**Rattus norvegicus Mef2d, Myocyte-specific enhancer factor 2D [O89038]**

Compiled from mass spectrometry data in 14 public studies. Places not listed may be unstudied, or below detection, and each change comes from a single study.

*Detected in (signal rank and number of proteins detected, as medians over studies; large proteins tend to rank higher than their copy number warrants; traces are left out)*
- cerebellum molecular layer: rank 1700 of 5100 (1 study)
- INS-1E cells: rank 2500 of 10000 (1 study)
- INS-1 832/13 cells: rank 2200 of 3200 (1 study)
- cerebellar white matter: rank 3000 of 4900 (1 study)
- heart: rank 4200 of 6500 (2 studies, 4000 to 4400)
- hippocampus: rank 5100 of 8500 (2 studies, 4300 to 6000)
- primitive heart tube: rank 4700 of 7100 (1 study)
- neurointermediate lobe of pituitary: rank 4700 of 6800 (1 study)

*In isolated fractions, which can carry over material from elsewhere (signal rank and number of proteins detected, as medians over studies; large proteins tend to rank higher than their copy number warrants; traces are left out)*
- INS-1E cells, cytoplasm: rank 1700 of 6800 (1 study)

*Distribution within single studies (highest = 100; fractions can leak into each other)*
- fractions of INS-1E cells: cytoplasm 100, whole 59, membranes 36, nucleus 11

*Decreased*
- angiotumoroid (tumor cells plus microvascular fragments) vs tumor cell spheroid — angiotumoroids of primary rat breast tumor cells co-cultured with adipose-derived microvascular fragments in low-attachment culture vs spheroids of primary rat breast tumor cells grown in low-attachment culture — 2.1× (n=4)
- thapsigargin 200 nM (16 h) vs untreated — rat INS-1E insulinoma cells — 1.5× (n=2)
- thapsigargin 200 nM (24 h) vs untreated — rat INS-1E insulinoma cells — 1.8× (n=2)
- iE-DAP (24 h) vs untreated — rat alveolar macrophage NR8383 cells — 1.6× (n=4)

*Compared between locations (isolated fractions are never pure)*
- membrane fraction vs total lysate — Rattus norvegicus INS-1E cells — 1.9× lower (n=3)
- nucleus vs total lysate — Rattus norvegicus INS-1E cells — 5.7× lower (n=3)

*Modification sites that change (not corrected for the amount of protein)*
- S180 phosphorylation (O89038): hyperosmotic stress vs untreated — differentiated rat L6 myotubes — 4× higher (n=3)
- S192 phosphorylation (O89038): tacrolimus vs DMSO/PEG vehicle — kidney of Wistar rats — 1.5× higher (n=5)
- S192 phosphorylation (O89038): thapsigargin vs untreated — differentiated rat L6 myotubes — 2.6× lower (n=4)
- S430 phosphorylation (O89038): hyperosmotic stress vs untreated — differentiated rat L6 myotubes — 1.5× higher (n=3)